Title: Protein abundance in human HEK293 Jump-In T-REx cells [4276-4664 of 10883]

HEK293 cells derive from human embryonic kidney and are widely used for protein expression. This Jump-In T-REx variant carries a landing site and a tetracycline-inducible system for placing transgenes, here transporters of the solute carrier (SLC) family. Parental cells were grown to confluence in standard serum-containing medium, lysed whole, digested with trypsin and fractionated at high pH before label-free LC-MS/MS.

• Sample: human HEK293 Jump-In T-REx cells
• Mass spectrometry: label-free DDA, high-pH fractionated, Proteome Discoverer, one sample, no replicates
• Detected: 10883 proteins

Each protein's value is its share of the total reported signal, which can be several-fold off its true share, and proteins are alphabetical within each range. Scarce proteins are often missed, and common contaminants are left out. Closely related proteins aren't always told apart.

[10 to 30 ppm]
symbol,protein name
ABHD12,Lysophosphatidylserine lipase ABHD12
ABHD14B,Putative protein-lysine deacylase ABHD14B
ABL1,Tyrosine-protein kinase ABL1
ABT1,Activator of basal transcription 1
ACBD6,Acyl-CoA-binding domain-containing protein 6
ACSS1,"Acetyl-coenzyme A synthetase 2-like, mitochondrial"
ADAM17,Disintegrin and metalloproteinase domain-containing protein 17
ADGRE5,Adhesion G protein-coupled receptor E5
AGTRAP,Type-1 angiotensin II receptor-associated protein
AKAP11,A-kinase anchor protein 11
AKT2,RAC-beta serine/threonine-protein kinase
ALAS1,"5-aminolevulinate synthase, non-specific, mitochondrial"
ALG5,Dolichyl-phosphate beta-glucosyltransferase
AMBRA1,Activating molecule in BECN1-regulated autophagy protein 1
ANKRD27,Ankyrin repeat domain-containing protein 27
ANKRD50,Ankyrin repeat domain-containing protein 50
ANO6,Anoctamin-6
APOO,MICOS complex subunit MIC26
ARL14EP,ARL14 effector protein
ARL2BP,ADP-ribosylation factor-like protein 2-binding protein
ARL6IP5,PRA1 family protein 3
ARMC1,Armadillo repeat-containing protein 1
ARMC9,LisH domain-containing protein ARMC9
ARNT,Aryl hydrocarbon receptor nuclear translocator
ASB6,Ankyrin repeat and SOCS box protein 6
ASCC1,Activating signal cointegrator 1 complex subunit 1
ASL,Argininosuccinate lyase
ATAD5,ATPase family AAA domain-containing protein 5
ATG4B,Cysteine protease ATG4B
ATP6AP2,Renin receptor
ATP6V1G1,V-type proton ATPase subunit G 1
ATP7A,Copper-transporting ATPase 1
BCORL1,BCL-6 corepressor-like protein 1
BECN1,Beclin-1
BNIP1,Vesicle transport protein SEC20
BPGM,Bisphosphoglycerate mutase
BRAF,Serine/threonine-protein kinase B-raf
BRD7,Bromodomain-containing protein 7
BRK1,Protein BRICK1
BRPF1,Peregrin
BSDC1,BSD domain-containing protein 1
C17orf75,Protein Njmu-R1
C2orf49,Ashwin
C5orf22,UPF0489 protein C5orf22
CAAP1,Caspase activity and apoptosis inhibitor 1
CAMK1D,Calcium/calmodulin-dependent protein kinase type 1D
CAMKK1,Calcium/calmodulin-dependent protein kinase kinase 1
CCDC138,Coiled-coil domain-containing protein 138
CCDC59,Thyroid transcription factor 1-associated protein 26
CCDC85C,Coiled-coil domain-containing protein 85C
CD44,CD44 antigen
CD55,Complement decay-accelerating factor
CDC42EP1,Cdc42 effector protein 1
CDK13,Cyclin-dependent kinase 13
CDK2AP1,Cyclin-dependent kinase 2-associated protein 1
CDK5RAP1,Mitochondrial tRNA methylthiotransferase CDK5RAP1
CENPB,Major centromere autoantigen B
CENPC,Centromere protein C
CEP76,Centrosomal protein of 76 kDa
CEPT1,Choline/ethanolaminephosphotransferase 1
CFAP20,Cilia- and flagella-associated protein 20
CFAP36,Cilia- and flagella-associated protein 36
CHCHD1,Small ribosomal subunit protein mS37
CHD9,Chromodomain-helicase-DNA-binding protein 9
CIAO3,Cytosolic iron-sulfur assembly component 3
CLCN7,H(+)/Cl(-) exchange transporter 7
CMTR2,Cap-specific mRNA (nucleoside-2'-O-)-methyltransferase 2
CNOT10,CCR4-NOT transcription complex subunit 10
CNOT11,CCR4-NOT transcription complex subunit 11
CNOT7,CCR4-NOT transcription complex subunit 7
CNOT8,CCR4-NOT transcription complex subunit 8
COMMD1,COMM domain-containing protein 1
COQ3,"Ubiquinone biosynthesis O-methyltransferase, mitochondrial"
COX15,Heme A synthase COX15
CPNE8,Copine-8
CRELD2,Protein disulfide isomerase CRELD2
CRTC3,CREB-regulated transcription coactivator 3
CRYZL1,Quinone oxidoreductase-like protein 1
CTDSPL2,CTD small phosphatase-like protein 2
CTSA,Lysosomal protective protein
CTTNBP2NL,CTTNBP2 N-terminal-like protein
CUEDC2,CUE domain-containing protein 2
CYB5R4,Cytochrome b5 reductase 4
CYP4X1,Cytochrome P450 4X1
DAPK1,Death-associated protein kinase 1
DCAF10,DDB1- and CUL4-associated factor 10
DCAF6,DDB1- and CUL4-associated factor 6
DDRGK1,DDRGK domain-containing protein 1
DHODH,"Dihydroorotate dehydrogenase (quinone), mitochondrial"
DHRS7B,Dehydrogenase/reductase SDR family member 7B
DHX32,Putative pre-mRNA-splicing factor ATP-dependent RNA helicase DHX32
DIS3L,DIS3-like exonuclease 1
DLG3,Disks large homolog 3
DNAJB14,DnaJ homolog subfamily B member 14
DNAJC19,Mitochondrial import inner membrane translocase subunit TIM14
DOCK4,Dedicator of cytokinesis protein 4
DPY19L1,Protein C-mannosyl-transferase DPY19L1
DSN1,Kinetochore-associated protein DSN1 homolog
DTL,Denticleless protein homolog
DTNBP1,Dysbindin
DUSP12,Dual specificity protein phosphatase 12
DVL3,Segment polarity protein dishevelled homolog DVL-3
EDEM3,ER degradation-enhancing alpha-mannosidase-like protein 3
EIF4E2,Eukaryotic translation initiation factor 4E type 2
EIF4EBP1,Eukaryotic translation initiation factor 4E-binding protein 1
ELP4,Elongator complex protein 4
EML3,Echinoderm microtubule-associated protein-like 3
ENOPH1,Enolase-phosphatase E1
ENPP4,Bis(5'-adenosyl)-triphosphatase ENPP4
ENTR1,Endosome-associated-trafficking regulator 1
EPB41L5,Band 4.1-like protein 5
EPHB4,Ephrin type-B receptor 4
ERGIC2,Endoplasmic reticulum-Golgi intermediate compartment protein 2
ETHE1,"Persulfide dioxygenase ETHE1, mitochondrial"
ETNK1,Ethanolamine kinase 1
FAM136A,Protein FAM136A
FAM20B,Glycosaminoglycan xylosylkinase
FAM83B,Protein FAM83B
FAM98C,Protein FAM98C
FASTKD1,"FAST kinase domain-containing protein 1, mitochondrial"
FBXO11,F-box only protein 11
FBXO3,F-box only protein 3
FDX1,"Adrenodoxin, mitochondrial"
FGD4,"FYVE, RhoGEF and PH domain-containing protein 4"
FOCAD,Focadhesin
FOXC1,Forkhead box protein C1
FYTTD1,UAP56-interacting factor
GALNT1,Polypeptide N-acetylgalactosaminyltransferase 1
GAN,Gigaxonin
GARRE1,Granule associated Rac and RHOG effector protein 1
GATA6,Transcription factor GATA-6
GATD1,Glutamine amidotransferase-like class 1 domain-containing protein 1
GBP1,Guanylate-binding protein 1
GCSH,"Glycine cleavage system H protein, mitochondrial"
GDAP1,Ganglioside-induced differentiation-associated protein 1
GDPD1,Lysophospholipase D GDPD1
GEMIN8,Gem-associated protein 8
GHITM,Growth hormone-inducible transmembrane protein
GINS2,DNA replication complex GINS protein PSF2
GNA11,Guanine nucleotide-binding protein subunit alpha-11
GNAQ,Guanine nucleotide-binding protein G(q) subunit alpha
GOSR2,Golgi SNAP receptor complex member 2
GPT2,Alanine aminotransferase 2
GSPT2,Eukaryotic peptide chain release factor GTP-binding subunit ERF3B
GSTT2B,Glutathione S-transferase theta-2B
GTF2H4,General transcription factor IIH subunit 4
GTPBP3,"5-taurinomethyluridine-[tRNA] synthase subunit GTPB3, mitochondrial"
GXYLT1,Glucoside xylosyltransferase 1
H6PD,GDH/6PGL endoplasmic bifunctional protein
HABP4,Intracellular hyaluronan-binding protein 4
HDAC3,Histone deacetylase 3
HDGFL3,Hepatoma-derived growth factor-related protein 3
HDHD3,Haloacid dehalogenase-like hydrolase domain-containing protein 3
HEATR5A,HEAT repeat-containing protein 5A
HMG20A,High mobility group protein 20A
HOOK2,Protein Hook homolog 2
HOXA5,Homeobox protein Hox-A5
HPS6,BLOC-2 complex member HPS6
IGSF3,Immunoglobulin superfamily member 3
IKBKB,Inhibitor of nuclear factor kappa-B kinase subunit beta
INPP4A,Inositol polyphosphate-4-phosphatase type I A
INPP5B,"Type II inositol 1,4,5-trisphosphate 5-phosphatase"
IRF2BPL,Probable E3 ubiquitin-protein ligase IRF2BPL
ITGA3,Integrin alpha-3
ITGB4,Integrin beta-4
KANSL1,KAT8 regulatory NSL complex subunit 1
KAT2A,Histone acetyltransferase KAT2A
KDM4A,Lysine-specific demethylase 4A
KDM8,Bifunctional peptidase and arginyl-hydroxylase JMJD5
L1RE1,LINE-1 retrotransposable element ORF1 protein
L3HYPDH,Trans-3-hydroxy-L-proline dehydratase
LATS1,Serine/threonine-protein kinase LATS1
LCMT1,Leucine carboxyl methyltransferase 1
LGALSL,Galectin-related protein
LGMN,Legumain
LLPH,Protein LLP homolog
LMAN2L,VIP36-like protein
LONRF2,LON peptidase N-terminal domain and RING finger protein 2
LPIN1,Phosphatidate phosphatase LPIN1
LRCH3,DISP complex protein LRCH3
LRP2,Low-density lipoprotein receptor-related protein 2
LRP6,Low-density lipoprotein receptor-related protein 6
LRRC42,Leucine-rich repeat-containing protein 42
LRRFIP2,Leucine-rich repeat flightless-interacting protein 2
LSM1,U6 snRNA-associated Sm-like protein LSm1
LSM7,U6 snRNA-associated Sm-like protein LSm7
LZTS2,Leucine zipper putative tumor suppressor 2
MAGI3,"Membrane-associated guanylate kinase, WW and PDZ domain-containing protein 3"
MAN1A2,"Mannosyl-oligosaccharide 1,2-alpha-mannosidase IB"
MAP3K4,Mitogen-activated protein kinase kinase kinase 4
MAPK13,Mitogen-activated protein kinase 13
MARVELD3,MARVEL domain-containing protein 3
MEA1,Male-enhanced antigen 1
MED24,Mediator of RNA polymerase II transcription subunit 24
MET,Hepatocyte growth factor receptor
MGST2,Microsomal glutathione S-transferase 2
Mgu,Uroporphyrinogen-III synthase
MICOS13,MICOS complex subunit MIC13
MICU2,"Calcium uptake protein 2, mitochondrial"
MLST8,Target of rapamycin complex subunit LST8
MON1B,Vacuolar fusion protein MON1 homolog B
MOSPD2,Motile sperm domain-containing protein 2
MOXD1,DBH-like monooxygenase protein 1
MRFAP1,MORF4 family-associated protein 1
MRPL32,Large ribosomal subunit protein bL32m
MRPL57,Large ribosomal subunit protein mL63
MTARC2,Mitochondrial amidoxime reducing component 2
MTERF3,"Transcription termination factor 3, mitochondrial"
MTMR9,Myotubularin-related protein 9
MYD88,Myeloid differentiation primary response protein MyD88
MYO19,Unconventional myosin-XIX
NADK,NAD kinase
NAGLU,Alpha-N-acetylglucosaminidase
NAPRT,Nicotinate phosphoribosyltransferase
NDUFAF7,"Protein arginine methyltransferase NDUFAF7, mitochondrial"
NECAP1,Adaptin ear-binding coat-associated protein 1
NFIA,Nuclear factor 1 A-type
NME4,"Nucleoside diphosphate kinase, mitochondrial"
NMI,N-myc-interactor
NSMCE4A,Non-structural maintenance of chromosomes element 4 homolog A
NT5C,"5'(3')-deoxyribonucleotidase, cytosolic type"
NUBP2,Cytosolic Fe-S cluster assembly factor NUBP2
NUP58,Nucleoporin p58/p45
OSBPL1A,Oxysterol-binding protein-related protein 1
P3H4,Endoplasmic reticulum protein SC65
PASK,PAS domain-containing serine/threonine-protein kinase
PCLAF,PCNA-associated factor
PEAK1,Inactive tyrosine-protein kinase PEAK1
PFDN4,Prefoldin subunit 4
PFKFB3,"6-phosphofructo-2-kinase/fructose-2,6-bisphosphatase 3"
PIEZO1,Piezo-type mechanosensitive ion channel component 1
PIGO,"GPI ethanolamine phosphate transferase 3, catalytic subunit"
PIK3R1,Phosphatidylinositol 3-kinase regulatory subunit alpha
PIP4P1,"Type 1 phosphatidylinositol 4,5-bisphosphate 4-phosphatase"
PLCB1,"1-phosphatidylinositol 4,5-bisphosphate phosphodiesterase beta-1"
PLEKHA1,Pleckstrin homology domain-containing family A member 1
PLEKHA2,Pleckstrin homology domain-containing family A member 2
PLIN2,Perilipin-2
PLXNA1,Plexin-A1
PLXNA2,Plexin-A2
POLR1F,DNA-directed RNA polymerase I subunit RPA43
POLR2C,DNA-directed RNA polymerase II subunit RPB3
POLR3F,DNA-directed RNA polymerase III subunit RPC6
PPIC,Peptidyl-prolyl cis-trans isomerase C
PPP1R13L,RelA-associated inhibitor
PPP1R18,Phostensin
PRDM2,PR domain zinc finger protein 2
PRMT7,Protein arginine N-methyltransferase 7
PTGR2,Prostaglandin reductase 2
PTGR3,Prostaglandin reductase 3
PTMA,Prothymosin alpha
PTPN6,Tyrosine-protein phosphatase non-receptor type 6
PTTG1IP,Pituitary tumor-transforming gene 1 protein-interacting protein
Q6ZSR9,Uncharacterized protein FLJ45252
RAB11B,Ras-related protein Rab-11B
RAB11FIP1,Rab11 family-interacting protein 1
RAB11FIP2,Rab11 family-interacting protein 2
RAB27A,Ras-related protein Rab-27A
RAB33B,Ras-related protein Rab-33B
RAB40C,Ras-related protein Rab-40C
RAB5B,Ras-related protein Rab-5B
RABAC1,Prenylated Rab acceptor protein 1
RABGAP1L,Rab GTPase-activating protein 1-like
RAD51C,DNA repair protein RAD51 homolog 3
RAF1,RAF proto-oncogene serine/threonine-protein kinase
RANBP6,Ran-binding protein 6
RAPGEF1,Rap guanine nucleotide exchange factor 1
RAPH1,Ras-associated and pleckstrin homology domains-containing protein 1
RBMXL1,"RNA binding motif protein, X-linked-like-1"
RDH13,Retinol dehydrogenase 13
RECQL5,ATP-dependent DNA helicase Q5
RHPN2,Rhophilin-2
RIN1,Ras and Rab interactor 1
RLIM,E3 ubiquitin-protein ligase RLIM
RMND5A,E3 ubiquitin-protein transferase RMND5A
RNF14,E3 ubiquitin-protein ligase RNF14
RNF149,E3 ubiquitin-protein ligase RNF149
RPL36AL,Ribosomal protein eL42-like
RPP25L,Ribonuclease P protein subunit p25-like protein
RPP38,Ribonuclease P protein subunit p38
RTN4IP1,"NAD(P)H oxidoreductase RTN4IP1, mitochondrial"
SAPCD2,Suppressor APC domain-containing protein 2
SATB2,DNA-binding protein SATB2
SCRN3,Secernin-3
SDF2,Stromal cell-derived factor 2
SEC11A,Signal peptidase complex catalytic subunit SEC11A
SECISBP2,Selenocysteine insertion sequence-binding protein 2
SFN,14-3-3 protein sigma
SFXN2,Sideroflexin-2
SHC1,SHC-transforming protein 1
SLBP,Histone RNA hairpin-binding protein
SLC25A20,Mitochondrial carnitine/acylcarnitine carrier protein
SLC38A2,Sodium-coupled neutral amino acid symporter 2
SMARCA1,SWI/SNF-related matrix-associated actin-dependent regulator of chromatin subfamily A member 1
SMCR8,Guanine nucleotide exchange protein SMCR8
SMG6,Telomerase-binding protein EST1A
SMPDL3B,Acid sphingomyelinase-like phosphodiesterase 3b
SNAP47,Synaptosomal-associated protein 47
SNUPN,Snurportin-1
SORBS1,Sorbin and SH3 domain-containing protein 1
SOWAHC,Ankyrin repeat domain-containing protein SOWAHC
SP1,Transcription factor Sp1
SPAG7,Sperm-associated antigen 7
SPDL1,Protein Spindly
SREK1,Splicing regulatory glutamine/lysine-rich protein 1
SRGAP1,SLIT-ROBO Rho GTPase-activating protein 1
SSX2IP,Afadin- and alpha-actinin-binding protein
STARD7,"StAR-related lipid transfer protein 7, mitochondrial"
STK24,Serine/threonine-protein kinase 24
STK25,Serine/threonine-protein kinase 25
STK3,Serine/threonine-protein kinase 3
STK38L,Serine/threonine-protein kinase 38-like
STX17,Syntaxin-17
STXBP5,Syntaxin-binding protein 5
SUOX,"Sulfite oxidase, mitochondrial"
SYF2,Pre-mRNA-splicing factor SYF2
TADA3,Transcriptional adapter 3
TAF10,Transcription initiation factor TFIID subunit 10
TAF2,Transcription initiation factor TFIID subunit 2
TAF5,Transcription initiation factor TFIID subunit 5
TANC2,Protein TANC2
TBC1D1,TBC1 domain family member 1
TBC1D22A,TBC1 domain family member 22A
TBC1D2B,TBC1 domain family member 2B
TBC1D5,TBC1 domain family member 5
TDRKH,Tudor and KH domain-containing protein
TGFBRAP1,Transforming growth factor-beta receptor-associated protein 1
THNSL1,Threonine synthase-like 1
TIA1,Cytotoxic granule associated RNA binding protein TIA1
TLE1,Transducin-like enhancer protein 1
TLK2,Serine/threonine-protein kinase tousled-like 2
TMCO1,Calcium load-activated calcium channel
TMED8,Protein TMED8
TMEM165,Putative divalent cation/proton antiporter TMEM165
TMEM237,Transmembrane protein 237
TMOD1,Tropomodulin-1
TNIP1,TNFAIP3-interacting protein 1
TNPO2,Transportin-2
TOMM7,Mitochondrial import receptor subunit TOM7 homolog
TOP3A,DNA topoisomerase 3-alpha
TOR3A,Torsin-3A
TOX4,TOX high mobility group box family member 4
TRAF4,TNF receptor-associated factor 4
TRAPPC9,Trafficking protein particle complex subunit 9
TRMT11,tRNA (guanine(10)-N(2))-methyltransferase TRMT11
TRPS1,Zinc finger transcription factor Trps1
TTC21B,Tetratricopeptide repeat protein 21B
TTF1,Transcription termination factor 1
TUBGCP6,Gamma-tubulin complex component 6
TUFT1,Tuftelin
TUT1,Speckle targeted PIP5K1A-regulated poly(A) polymerase
UBA52,Ubiquitin-ribosomal protein eL40 fusion protein
UBE2A,Ubiquitin-conjugating enzyme E2 A
UBE2J1,Ubiquitin-conjugating enzyme E2 J1
UBE2Q1,Ubiquitin-conjugating enzyme E2 Q1
UBL7,Ubiquitin-like protein 7
UBN2,Ubinuclein-2
UBOX5,RING finger protein 37
UCK1,Uridine-cytidine kinase 1
USP42,Ubiquitin carboxyl-terminal hydrolase 42
VPS13B,Intermembrane lipid transfer protein VPS13B
VPS13D,Intermembrane lipid transfer protein VPS13D
VPS26C,Vacuolar protein sorting-associated protein 26C
VPS37A,Vacuolar protein sorting-associated protein 37A
VPS37B,Vacuolar protein sorting-associated protein 37B
VPS41,Vacuolar protein sorting-associated protein 41 homolog
VRK3,Serine/threonine-protein kinase VRK3
WDR17,WD repeat-containing protein 17
WDR37,WD repeat-containing protein 37
WDR45,WD repeat domain phosphoinositide-interacting protein 4
WDTC1,WD and tetratricopeptide repeats protein 1
WNK2,Serine/threonine-protein kinase WNK2
WRN,Bifunctional 3'-5' exonuclease/ATP-dependent helicase WRN
XYLB,Xylulose kinase
YAP1,Transcriptional coactivator YAP1
YOD1,Ubiquitin thioesterase OTU1
YTHDF3,YTH domain-containing family protein 3
ZCCHC17,Zinc finger CCHC domain-containing protein 17
ZCCHC9,Zinc finger CCHC domain-containing protein 9
ZMAT2,Zinc finger matrin-type protein 2
ZMYND11,Zinc finger MYND domain-containing protein 11
ZNF148,Zinc finger protein 148
ZNF280C,Zinc finger protein 280C
ZNF330,Zinc finger protein 330
ZNF384,Zinc finger protein 384
ZNF451,E3 SUMO-protein ligase ZNF451
ZNF592,Zinc finger protein 592
ZNF768,Zinc finger protein 768
ZYG11B,Protein zyg-11 homolog B